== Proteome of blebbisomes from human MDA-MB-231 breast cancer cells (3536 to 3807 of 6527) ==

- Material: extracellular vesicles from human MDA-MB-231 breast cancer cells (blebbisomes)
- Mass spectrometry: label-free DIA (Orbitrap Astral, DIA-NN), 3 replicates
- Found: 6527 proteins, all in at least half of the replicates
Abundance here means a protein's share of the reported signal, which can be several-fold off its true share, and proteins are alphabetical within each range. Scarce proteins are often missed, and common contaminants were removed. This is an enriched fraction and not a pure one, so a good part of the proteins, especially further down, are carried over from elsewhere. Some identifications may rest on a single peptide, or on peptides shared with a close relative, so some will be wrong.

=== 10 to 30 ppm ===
- AACS	known location: cytoplasm and cytosol
- ABCC5	known location: basolateral cell membrane and Golgi
- ABHD14A	known location: cytoplasm and membrane
- ACAA1	known location: peroxisome
- ACIN1	known location: nucleus and nucleoplasm
- ACP6	known location: mitochondrion
- ACSF3	known location: mitochondrion
- ACSS1	known location: mitochondrion
- ACVR2A	known location: cell membrane
- ADCY9	known location: cell membrane
- AGL	known location: cytoplasm
- ANAPC2
- ANAPC5	known location: nucleus and cytoplasm
- AP1S1	known location: Golgi and cytoplasmic vesicle membrane
- AP4E1	known location: Golgi
- ARFIP2	known location: Golgi
- ARHGAP23
- ARL5B
- ASCC2	known location: nucleus
- ATL2	known location: endoplasmic reticulum
- B3GALT6	known location: Golgi
- B3GAT3	known location: Golgi
- B4GALT5	known location: Golgi
- BCL2L12
- BIRC2	known location: cytoplasm and nucleus
- BLTP1	known location: cell membrane and endoplasmic reticulum
- BNIP2	known location: cytoplasm and perinuclear region
- BTF3	known location: cytoplasm and nucleus
- C17orf75	known location: Golgi and cytoplasmic vesicle
- C1GALT1C1	known location: membrane
- CADM4	known location: membrane
- CALD1	known location: cytoplasm and cytoskeleton
- CAVIN2	known location: cytoplasm and cytosol
- CCDC167	known location: membrane
- CCDC22	known location: endosome and cytoplasm
- CCPG1	known location: cytoplasmic granule membrane
- CCS	known location: cytoplasm
- CDC5L	known location: nucleus and cytoplasm
- CDK5RAP3	known location: endoplasmic reticulum and cytoplasm
- CHCHD1	known location: mitochondrion and nucleus
- CHCHD4	known location: mitochondrion
- CHD4	known location: nucleus and cytoplasm
- CHM	known location: cytoplasm and cytosol
- CHMP7	known location: cytoplasm and nucleus
- CHRAC1	known location: nucleus
- CHST3	known location: Golgi
- CIAO1	known location: cytoplasm
- CIAPIN1	known location: cytoplasm and nucleus
- CLDN11	known location: cell junction and tight junction
- CLSTN1	known location: postsynaptic cell membrane and endoplasmic reticulum
- CNOT10	known location: cytoplasm and nucleus
- COMMD8	known location: cytoplasm and nucleus
- COPS7A	known location: cytoplasm and nucleus
- CRK	known location: cytoplasm and cell membrane
- CSF1	known location: cell membrane and secreted
- CSNK1G1	known location: cytoplasm
- CST1	known location: secreted
- CTPS2
- CTU2	known location: cytoplasm
- DAAM1	known location: cytoplasm and cytoskeleton
- DDX20	known location: cytoplasm and nucleus
- DDX41	known location: nucleus and cytoplasm
- DDX42	known location: cytoplasm and nucleus
- DDX49	known location: nucleus and nucleolus
- DDX60	known location: cytoplasm
- DENR	known location: cytoplasm
- DNAJC16	known location: endoplasmic reticulum
- DNAJC25	known location: membrane
- ECD	known location: cytoplasm and nucleus
- EDEM1	known location: endoplasmic reticulum
- EDEM3	known location: endoplasmic reticulum
- EEA1	known location: cytoplasm and early endosome membrane
- EHBP1L1	known location: endosome
- EIF1B
- EIPR1	known location: Golgi
- ELP6	known location: cytoplasm and nucleus
- EML2	known location: cytoplasm and cytoskeleton
- EPS15L1	known location: cell membrane and nucleus
- EXOSC3	known location: cytoplasm and nucleus
- EXTL3	known location: endoplasmic reticulum and Golgi
- FAS	known location: cell membrane and membrane raft
- FASTKD3	known location: mitochondrion
- FBXO7	known location: cytoplasm and nucleus
- FNBP1	known location: cytoplasm and cytoskeleton
- FRRS1	known location: membrane
- FTSJ1	known location: cytoplasm and nucleus
- FYCO1	known location: cytoplasmic vesicle and autophagosome
- GALK1
- GATD3	known location: mitochondrion
- GBP2	known location: cytoplasmic vesicle membrane and Golgi
- GFPT2
- GMPR2
- GOLM2	known location: membrane
- HAL
- HEBP2	known location: cytoplasm and mitochondrion
- HSD17B8	known location: mitochondrion
- HTRA1	known location: cell membrane and secreted
- HTT	known location: cytoplasm and nucleus
- IFITM2	known location: cell membrane and lysosome
- IFRD2
- IL18	known location: cytoplasm and cytosol
- IMMP1L	known location: mitochondrion
- INF2	known location: cytoplasm and perinuclear region
- ISCA2	known location: mitochondrion
- ITPRIPL2	known location: membrane
- KIFC1	known location: nucleus and cytoplasm
- KNSTRN	known location: nucleus and chromosome
- KPNA1	known location: cytoplasm and nucleus
- KRAS	known location: cell membrane and endomembrane system
- LACTB2	known location: mitochondrion
- LIMA1	known location: cytoplasm and cell junction
- LPIN2	known location: nucleus and cytoplasm
- LRCH3	known location: cytoplasm
- LRP5	known location: membrane and endoplasmic reticulum
- LSM8	known location: nucleus
- LYZ	known location: secreted
- MAGI1	known location: cell junction and tight junction
- MARCHF3	known location: cytoplasmic vesicle membrane and early endosome membrane
- MARCKSL1	known location: cytoplasm and cytoskeleton
- MEST	known location: endoplasmic reticulum
- METAP2	known location: cytoplasm
- MOB2	known location: nucleus and cytoplasm
- MPZL2	known location: membrane
- MRPL34	known location: mitochondrion
- MRPL40	known location: mitochondrion
- MRPL57	known location: mitochondrion
- MRPS14	known location: mitochondrion
- MRPS21	known location: mitochondrion
- MRPS33	known location: mitochondrion
- MTARC2	known location: mitochondrion and peroxisome
- MTO1	known location: mitochondrion
- MYCBP	known location: cytoplasm and nucleus
- MYCBP2	known location: nucleus and cell projection
- MYLK	known location: cytoplasm and cell projection
- MYO5C
- NAGLU	known location: lysosome
- NAGS	known location: mitochondrion
- NEK9	known location: cytoplasm and nucleus
- NHLRC3	known location: secreted
- NME7	known location: cytoplasm and cytoskeleton
- NMI	known location: cytoplasm and nucleus
- NOL3	known location: nucleus and nucleolus
- NRP2	known location: membrane and secreted
- NTMT1	known location: nucleus
- NTPCR
- NUDT16	known location: nucleus and nucleoplasm
- NUDT4	known location: cytoplasm
- NUDT9	known location: mitochondrion
- NUP54	known location: nucleus and nuclear pore complex
- OBSL1	known location: cytoplasm and cytoskeleton
- OPHN1	known location: postsynapse and presynapse
- OPTN	known location: cytoplasm and perinuclear region
- ORC3	known location: nucleus and chromosome
- PAAF1
- PABPN1	known location: nucleus and cytoplasm
- PARP14	known location: nucleus and cytoplasm
- PCCB	known location: mitochondrion
- PCYT2
- PDCD2L
- PDK2	known location: mitochondrion
- PDLIM1	known location: cytoplasm and cytoskeleton
- PDS5A	known location: nucleus
- PET100	known location: membrane and mitochondrion
- PET117	known location: mitochondrion
- PEX16	known location: peroxisome
- PIK3R4	known location: late endosome and cytoplasmic vesicle
- PIP4K2B	known location: endoplasmic reticulum and cell membrane
- PLAAT3	known location: cell membrane and cytoplasm
- PLCG1	known location: cell projection and lamellipodium
- PLD2	known location: cell membrane
- PLEKHF1	known location: nucleus and cytoplasm
- PMVK	known location: cytoplasm and cytosol
- PNKD	known location: cell membrane and mitochondrion
- PNPLA4	known location: mitochondrion
- POLD1	known location: nucleus
- POLR1A	known location: nucleus and nucleolus
- POLR2C	known location: nucleus
- POMT1	known location: endoplasmic reticulum
- PPCS
- PPFIA1	known location: cytoplasm and cell cortex
- PPFIBP1	known location: cytoplasm and cell cortex
- PPIP5K2	known location: cytoplasm and cytosol
- PPTC7	known location: mitochondrion
- PRELID3B
- PROCR	known location: membrane
- PRRC1	known location: Golgi and cytoplasm
- PSMD10	known location: cytoplasm and nucleus
- PSMG3
- PTPN9	known location: cytoplasm
- PUM2	known location: cytoplasm and cytoplasmic granule
- PYCARD	known location: cytoplasm and inflammasome
- PYROXD2	known location: mitochondrion
- QTRT2	known location: cytoplasm and mitochondrion
- RAB4A	known location: membrane and cytoplasm
- RAB4B	known location: cell membrane and early endosome membrane
- RABGEF1	known location: cytoplasm and early endosome
- RALGAPB
- RBFA	known location: mitochondrion
- RBMS1	known location: nucleus
- RIGI	known location: cytoplasm and cell projection
- RMDN2	known location: membrane and cytoplasm
- RNF123	known location: cytoplasm
- RNF14	known location: cytoplasm and nucleus
- ROBO4
- RPL39	known location: cytoplasm
- RPUSD4	known location: mitochondrion and nucleus
- RRAGA	known location: cytoplasm and nucleus
- S100A16	known location: nucleus and nucleolus
- SDAD1	known location: nucleus and nucleolus
- SDF2L1	known location: endoplasmic reticulum
- SEC14L1	known location: cytoplasm and Golgi
- SELENOI	known location: endoplasmic reticulum
- SEPTIN10	known location: cytoplasm and cytoskeleton
- SEPTIN6	known location: cytoplasm and cytoskeleton
- SFXN5	known location: mitochondrion
- SIL1	known location: endoplasmic reticulum
- SLC16A13	known location: Golgi and cell membrane
- SLC25A17	known location: cytoplasm and peroxisome
- SLC35C2	known location: Golgi and endoplasmic reticulum
- SLC39A6	known location: cell membrane and cell projection
- SLIT2	known location: secreted
- SLMAP	known location: cell membrane and sarcolemma
- SMARCC1	known location: nucleus and cytoplasm
- SMYD5	known location: cytoplasm
- SPAG1	known location: cytoplasm and dynein axonemal particle
- SPATS2L	known location: cytoplasm and nucleus
- SRP14	known location: cytoplasm
- SRP19	known location: cytoplasm and nucleus
- SRRT	known location: nucleus and nucleoplasm
- SRSF6	known location: nucleus
- STARD7	known location: mitochondrion
- STK39	known location: cytoplasm and nucleus
- STK4	known location: cytoplasm and nucleus
- STX18	known location: endoplasmic reticulum and Golgi
- SYNE2	known location: nucleus and sarcoplasmic reticulum membrane
- TANC1	known location: postsynaptic density
- TATDN1	known location: nucleus
- TBCC	known location: cytoplasm
- TBL2
- TCERG1	known location: nucleus
- TDRKH	known location: cytoplasm and mitochondrion
- TMEM200B	known location: membrane
- TPR	known location: nucleus and nuclear pore complex
- TRIM14	known location: mitochondrion and cytoplasmic vesicle
- TRIM56	known location: cytoplasm
- TRIP12	known location: nucleus and nucleoplasm
- TRMT5	known location: mitochondrion and nucleus
- TSC1	known location: lysosome and cytoplasm
- TTC27
- TTC39C
- TTK
- TVP23B	known location: membrane
- TXN2	known location: mitochondrion
- UBA3
- UBAC2	known location: endoplasmic reticulum
- UFL1	known location: endoplasmic reticulum and cytoplasm
- URB1	known location: nucleus and nucleolus
- USP9Y
- VAV2
- VPS4B	known location: late endosome membrane
- VPS51	known location: Golgi and recycling endosome
- VWA8	known location: mitochondrion and peroxisome
- WDR36	known location: nucleus and nucleolus
- WDR43	known location: nucleus and nucleolus
- WDR44	known location: cytoplasm and cytosol
- WDR45	known location: preautophagosomal structure and cytoplasm
- WDR70
- YRDC	known location: cytoplasm and mitochondrion
- ZFYVE16	known location: cytoplasm and early endosome membrane
- ZNF207	known location: nucleus and chromosome
- ZYX	known location: cytoplasm and cytoskeleton
- ZZEF1